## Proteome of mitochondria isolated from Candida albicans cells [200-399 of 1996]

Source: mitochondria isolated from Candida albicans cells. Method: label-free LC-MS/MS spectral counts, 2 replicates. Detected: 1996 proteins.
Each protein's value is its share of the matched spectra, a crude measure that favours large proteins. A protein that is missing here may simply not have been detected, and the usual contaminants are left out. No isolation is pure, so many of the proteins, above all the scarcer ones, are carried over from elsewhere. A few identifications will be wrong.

200. Threonine dehydratase (ILV1) [0.1%]
201. Large ribosomal subunit protein bL27m (MRP7) [0.1%]
202. Gcn1p (GCN1) [0.098%]
203. ATP synthase F(0) complex subunit e, mitochondrial (CAALFM_C400330CA) [0.098%]
204. V-type proton ATPase catalytic subunit A (TFP1) [0.098%]
205. Adh5p (ADH5) [0.098%]
206. Cysteine desulfurase, mitochondrial (NFS1) [0.096%]
207. ATP-binding cassette glutathione S-conjugate transporter (YCF1) [0.096%]
208. ATP-dependent RNA helicase MSS116, mitochondrial (MSS116) [0.096%]
209. Mitochondrial 54S ribosomal protein MRPL1 (CAALFM_C500030WA) [0.096%]
210. S-adenosylmethionine synthase (SAM2) [0.096%]
211. Heat shock protein homolog SSE1 (MSI3) [0.094%]
212. Ist2p (IST2) [0.094%]
213. Sam51p (SAM51) [0.094%]
214. HotDog ACOT-type domain-containing protein (CAALFM_C404160WA) [0.094%]
215. Glycine cleavage system H protein (GCV3) [0.094%]
216. 1-phosphatidylinositol 4-kinase (STT4) [0.093%]
217. Aconitate hydratase, mitochondrial (ACO2) [0.093%]
218. Mitochondrial 37S ribosomal protein MRPS28 (CAALFM_CR01370CA) [0.093%]
219. DUF1682 family protein (CAALFM_C207010WA) [0.093%]
220. Acetolactate synthase regulatory subunit (ILV6) [0.091%]
221. V-type proton ATPase subunit a (VPH1) [0.091%]
222. Prohibitin (PHB2) [0.091%]
223. V-type proton ATPase subunit C (VMA5) [0.089%]
224. Aminopeptidase 2 (APE2) [0.089%]
225. Nuclear pore protein (CAALFM_C201220WA) [0.089%]
226. Small ribosomal subunit protein uS7m (CAALFM_C505250CA) [0.089%]
227. Uncharacterized protein (CAALFM_C104600CA) [0.089%]
228. Large ribosomal subunit protein mL46 (CAALFM_C500820WA) [0.087%]
229. Uncharacterized protein (CAALFM_C102490CA) [0.087%]
230. Protein SUR7 (SUR7) [0.087%]
231. Nucleoporin (CAALFM_CR00230WA) [0.086%]
232. Chaperone ATPase (HSP104) [0.086%]
233. Small ribosomal subunit protein mS35 (CAALFM_C103280WA) [0.086%]
234. Pyruvate decarboxylase (PDC11) [0.086%]
235. Yim1p (YIM1) [0.086%]
236. Acyl carrier protein (ACP12) [0.084%]
237. Vacuolar protein 8 (VAC8) [0.084%]
238. IPO4/5-like TPR repeats domain-containing protein (CAALFM_C105630CA) [0.084%]
239. D-2-hydroxyglutarate dehydrogenase, mitochondrial (AIP2) [0.084%]
240. Uncharacterized protein (CAALFM_C601560WA) [0.084%]
241. PhoD-like phosphatase domain-containing protein (CAALFM_C504950CA) [0.084%]
242. Enolase 1 (ENO1) [0.084%]
243. Reticulon-like protein (CAALFM_C404800WA) [0.084%]
244. Eukaryotic translation initiation factor 3 subunit A (RPG1A) [0.084%]
245. Protein transport protein SEC24 (SEC24) [0.084%]
246. Copper transport protein CTR1 (CTR1) [0.084%]
247. Proline dehydrogenase (PUT1) [0.084%]
248. F1F0 ATP synthase subunit g (ATP20) [0.084%]
249. Mitochondrial escape protein 2 (CAALFM_CR03620CA) [0.082%]
250. 14-3-3 protein homolog (BMH1) [0.082%]
251. Mitochondrial 54S ribosomal protein YmL40 (MRPL40) [0.082%]
252. Kynurenine 3-monooxygenase (BNA4) [0.082%]
253. NADPH--cytochrome P450 reductase (NCP1) [0.082%]
254. Isocitrate lyase (ICL1) [0.082%]
255. Mitochondrial 37S ribosomal protein MRP4 (CAALFM_C603730CA) [0.082%]
256. Mitochondrial import inner membrane translocase subunit TIM23 (TIM23) [0.082%]
257. Sla2p (SLA2) [0.08%]
258. Pentafunctional AROM polypeptide (ARO1) [0.08%]
259. Vesicular-fusion protein SEC18 (SEC18) [0.08%]
260. Ras-like protein 1 (RAS1) [0.08%]
261. Ribosomal protein/NADH dehydrogenase domain-containing protein (CAALFM_C701160CA) [0.08%]
262. Nuo1p (NUO1) [0.08%]
263. Probable electron transfer flavoprotein subunit alpha (CAALFM_C604560WA) [0.08%]
264. 4Fe-4S ferredoxin-type domain-containing protein (CAALFM_C109020WA) [0.08%]
265. Snl1p (SNL1) [0.08%]
266. Xaa-Pro aminopeptidase (CAALFM_C200360CA) [0.078%]
267. Ecm29p (ECM29) [0.078%]
268. RNA-binding protein RMD9, mitochondrial (RMD9) [0.078%]
269. Superoxide dismutase (SOD2) [0.078%]
270. Squalene synthase ERG9 (ERG9) [0.078%]
271. ATP-dependent permease (ADP1) [0.078%]
272. dynamin GTPase (DNM1) [0.078%]
273. CAAX prenyl protease (STE24) [0.078%]
274. Tricalbin (TCB1) [0.078%]
275. Large ribosomal subunit protein uL4 (RPL4B) [0.078%]
276. Histone H2B.1 (HTB1) [0.078%]
277. Dolichyl-diphosphooligosaccharide--protein glycosyltransferase subunit WBP1 (WBP1) [0.078%]
278. Coatomer subunit beta' (SEC27) [0.077%]
279. ATP-binding cassette family ATPase (KRE30) [0.077%]
280. Fructose-bisphosphate aldolase (FBA1) [0.077%]
281. Ubiquinone biosynthesis monooxygenase COQ6, mitochondrial (COQ6) [0.077%]
282. Succinate dehydrogenase [ubiquinone] cytochrome b small subunit (CAALFM_C103940WA) [0.077%]
283. GTP-binding nuclear protein (GSP1) [0.077%]
284. Vacuolar transporter chaperone (VTC3) [0.075%]
285. Transmembrane protein (CAALFM_C500100CA) [0.075%]
286. Very long-chain fatty acid transport protein (FAT1) [0.075%]
287. Mitochondrial thiamine pyrophosphate carrier 1 (CAALFM_C209510CA) [0.075%]
288. dynamin GTPase (MGM1) [0.075%]
289. 10 kDa heat shock protein, mitochondrial (CAALFM_C114090WA) [0.075%]
290. Importin subunit alpha (CAALFM_C500150CA) [0.075%]
291. Gcf1p (GCF1) [0.075%]
292. Glycerol-3-phosphate dehydrogenase [NAD(+)] 2 (GPD2) [0.073%]
293. Protein kinase (ABC1) [0.073%]
294. Glutathione reductase (GLR1) [0.073%]
295. Dolichyl-diphosphooligosaccharide--protein glycosyltransferase subunit 1 (OST1) [0.073%]
296. Aldehyde dehydrogenase (CAALFM_C100410CA) [0.073%]
297. Large ribosomal subunit protein uL2m (CAALFM_C300450CA) [0.073%]
298. AAA family ATPase (CDC48) [0.073%]
299. Malate dehydrogenase, cytoplasmic (MDH1) [0.073%]
300. Small ribosomal subunit protein uS2 (RPS0) [0.073%]
301. Cu-binding protein (SCO1) [0.073%]
302. Slp2p (SLP2) [0.073%]
303. NADH-ubiquinone oxidoreductase chain 5 (NAD5) [0.073%]
304. ferric-chelate reductase (NADPH) (CAALFM_C700430WA) [0.071%]
305. Mitochondrial transcription factor 1 (CAALFM_C202120WA) [0.071%]
306. Large ribosomal subunit protein bL28m (CAALFM_C203950WA) [0.071%]
307. Small ribosomal subunit protein eS4 (RPS42) [0.071%]
308. Nuclear control of ATPase protein 2 (CAALFM_C303510CA) [0.071%]
309. Small ribosomal subunit protein mS23 (RSM25) [0.071%]
310. ATP-dependent RNA helicase DBP5 (DBP5) [0.069%]
311. Endonuclease (CAALFM_C500280CA) [0.069%]
312. Small ribosomal subunit protein uS5m (CAALFM_C110470WA) [0.069%]
313. Tom22p (TOM22) [0.069%]
314. Small COPII coat GTPase SAR1 (SAR1) [0.069%]
315. MICOS complex subunit MIC19 (CAALFM_C100450CA) [0.069%]
316. Mitochondrial thiamine pyrophosphate carrier 1 (CAALFM_CR05480WA) [0.069%]
317. Large ribosomal subunit protein uL3 (RPL3) [0.069%]
318. Vacuolar protein sorting-associated protein (VPS13) [0.068%]
319. Serine/threonine-protein kinase TOR (TOR1) [0.068%]
320. H(+)-transporting V1 sector ATPase subunit E (VMA4) [0.068%]
321. Dolichyl-diphosphooligosaccharide--protein glycosyltransferase subunit STT3 (STT3) [0.068%]
322. Cam1-1p (CAM1-1) [0.068%]
323. dihydroxy-acid dehydratase (ILV3) [0.068%]
324. Glucose-signaling factor 2 (CAALFM_C100210CA) [0.068%]
325. Peroxisomal membrane protein PEX14 (PEX14) [0.068%]
326. Het1p (HET1) [0.068%]
327. Protein-transporting protein (SEC63) [0.068%]
328. Hgt2p (HGT2) [0.068%]
329. Calcium channel YVC1 (YVC1) [0.068%]
330. Tubulin alpha chain (TUB1) [0.068%]
331. Pex11p (PEX11) [0.068%]
332. Cell division control protein 42 homolog (CDC42) [0.068%]
333. NADH dehydrogenase [ubiquinone] 1 alpha subcomplex subunit 1 (CAALFM_C205760CA) [0.068%]
334. Dck1p (DCK1) [0.066%]
335. F1F0 ATP synthase subunit i (ATP18) [0.066%]
336. Oxysterol-binding protein (OSH4) [0.066%]
337. Phospholipase (PLD1) [0.066%]
338. Hsp70 family chaperone (LHS1) [0.066%]
339. Peroxiredoxin TSA1-B (TSA1B) [0.066%]
340. Alpha-MPP (MAS2) [0.066%]
341. CCT-theta (CCT8) [0.066%]
342. Squalene epoxidase ERG1 (ERG1) [0.066%]
343. Cytochrome c oxidase subunit (CAALFM_C604250WA) [0.066%]
344. 1,3-beta-glucanosyltransferase PGA4 (PGA4) [0.066%]
345. Cytochrome b-c1 complex subunit 6, mitochondrial (QCR6) [0.064%]
346. Protein phosphatase 2A structural subunit (TPD3) [0.064%]
347. ATP synthase complex assembly protein (CAALFM_C102290CA) [0.064%]
348. Vacuolar transporter chaperone complex subunit 4 (VTC4) [0.064%]
349. NAD(P)H quinone oxidoreductase PST3 (PST3) [0.064%]
350. Zinc finger CHCC-type domain-containing protein (CAALFM_C208650WA) [0.064%]
351. Exportin (CRM1) [0.064%]
352. Mitochondrial 54S ribosomal protein YmL15 (CAALFM_C112610WA) [0.064%]
353. SEC14 cytosolic factor (SEC14) [0.064%]
354. Mitochondrial 37S ribosomal protein MRP51 (CAALFM_C204790CA) [0.064%]
355. tRNA threonylcarbamoyladenosine dehydratase (HMA1) [0.064%]
356. Mitochondrial thiamine pyrophosphate carrier 1 (YHM2) [0.064%]
357. Tyrosine specific protein phosphatases domain-containing protein (CAALFM_C500750CA) [0.062%]
358. Increased recombination centers protein 22-2 (IRC22-2) [0.062%]
359. Thioredoxin (TRX1) [0.062%]
360. Altered inheritance of mitochondria protein 24, mitochondrial (AIM24) [0.062%]
361. Large ribosomal subunit protein uL2 (RPL2) [0.062%]
362. Fesur1p (FESUR1) [0.062%]
363. Mitochondrial 54S ribosomal protein YmL16 (MRPL6) [0.062%]
364. Homoaconitase, mitochondrial (LYS4) [0.062%]
365. NADH dehydrogenase [ubiquinone] 1 alpha subcomplex subunit 13 (CAALFM_C108080CA) [0.062%]
366. Dolichol-phosphate mannosyltransferase subunit 1 (DPM1) [0.062%]
367. malate dehydrogenase (oxaloacetate-decarboxylating) (MAE1) [0.062%]
368. Small ribosomal subunit protein eS1 (RPS1) [0.062%]
369. Uncharacterized protein (CAALFM_C306050CA) [0.062%]
370. Mitochondrial 54S ribosomal protein YmL10/YmL18 (MRPL10) [0.062%]
371. ATP-dependent 6-phosphofructokinase (PFK2) [0.062%]
372. Protein transport protein SSO2 (SSO2) [0.062%]
373. Protein-serine/threonine kinase (PDK2) [0.061%]
374. glycine--tRNA ligase (GRS1) [0.061%]
375. ATP-binding cassette transporter (YOR1) [0.061%]
376. L-lactate dehydrogenase (cytochrome) (CYB2) [0.061%]
377. Large ribosomal subunit protein uL3m (CAALFM_CR00490WA) [0.061%]
378. Mdg1p (MDG1) [0.061%]
379. Large ribosomal subunit protein uL4m (YML6) [0.061%]
380. T-complex protein 1 subunit eta (CCT7) [0.061%]
381. Protein transport protein SEC61 subunit alpha (SEC61) [0.061%]
382. Cystathionine beta-synthase (CYS4) [0.061%]
383. ER oxidoreductin (ERO1) [0.061%]
384. Glycerol-3-phosphate dehydrogenase (GPD1) [0.061%]
385. Ubiquinol-cytochrome c chaperone domain-containing protein (CAALFM_C602460CA) [0.061%]
386. V-type proton ATPase subunit H (VMA13) [0.061%]
387. Mitochondrial 54S ribosomal protein YmL22 (CAALFM_C403410WA) [0.061%]
388. NADH-cytochrome b5 reductase 1 (CBR1) [0.061%]
389. Uncharacterized protein (CAALFM_C703030WA) [0.061%]
390. Mitochondrial 54S ribosomal protein MRPL50 (CAALFM_C207030CA) [0.059%]
391. Mitochondrial 37S ribosomal protein MRPS17 (CAALFM_C400660WA) [0.059%]
392. Acyl-CoA dehydrogenase (CAALFM_CR08920WA) [0.059%]
393. Tfs1p (TFS1) [0.059%]
394. Bifunctional phosphoribosylaminoimidazolecarboxamide formyltransferase/IMP cyclohydrolase (ADE17) [0.059%]
395. Uncharacterized protein (CAALFM_C207550WA) [0.059%]
396. Presequence protease, mitochondrial (CYM1) [0.059%]
397. ER membrane protein complex subunit 1 (CAALFM_C501410CA) [0.059%]
398. D-lactate dehydrogenase (cytochrome) (DLD1) [0.059%]
399. Uncharacterized protein (NUO4) [0.059%]